Vgll4 – Vestigial like 4 (Drosophila), Rattus norvegicus [Q5BJP0]

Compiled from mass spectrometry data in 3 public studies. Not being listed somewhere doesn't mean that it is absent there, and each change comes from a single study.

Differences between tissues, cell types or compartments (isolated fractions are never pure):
cytoplasm vs total lysate [Rattus norvegicus INS-1E cells]: 2.3× higher (n=3)

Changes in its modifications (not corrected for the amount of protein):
S258 phosphorylation (Q5BJP0): hyperosmotic stress vs untreated [differentiated rat L6 myotubes]: 4.4× higher (n=3)
S58 phosphorylation (Q5BJP0): cyclosporine A (3 days) vs saline vehicle [kidney of Wistar rats]: 1.3× higher (n=4)
S58 phosphorylation (Q5BJP0): cyclosporine A (3 weeks) vs saline vehicle [kidney of Wistar rats]: 1.5× higher (n=4)
S58 phosphorylation (Q5BJP0): tacrolimus vs DMSO/PEG vehicle [kidney of Wistar rats]: 1.5× higher (n=5)